Title: CCT-alpha (5571783), Aedes aegypti [A0A1S4FLY4]

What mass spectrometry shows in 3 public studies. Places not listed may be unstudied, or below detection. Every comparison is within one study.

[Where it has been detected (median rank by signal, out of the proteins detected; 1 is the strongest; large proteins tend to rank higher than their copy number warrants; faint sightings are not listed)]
testis (Aedes aegypti with Wolbachia pipientis); rank 230 of 2400 (1 study)
embryo (Aedes aegypti with Wolbachia pipientis); rank 230 of 1000 (1 study)
Aag-2 cells; rank 310 of 1400 (1 study)
Aag-2 cells (Aedes aegypti with Chikungunya virus); rank 300 of 1300 (1 study)
larva; rank 310 of 860 (1 study)